# Danio rerio abi1a (Abl interactor 1a isoform X6)

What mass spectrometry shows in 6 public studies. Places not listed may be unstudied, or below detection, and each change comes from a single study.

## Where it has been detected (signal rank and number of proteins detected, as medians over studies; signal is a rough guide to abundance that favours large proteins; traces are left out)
• PAC2 cells; rank 2400 of 6400 (1 study)
• ventricle; rank 2500 of 5000 (1 study)
• larval trunk; rank 2700 of 5700 (1 study)
• embryo; rank 3100 of 7700 (1 study)
• atrium; rank 2700 of 5300 (1 study)
• liver; rank 2900 of 5200 (1 study)
• sperm; rank 3000 of 4700 (1 study)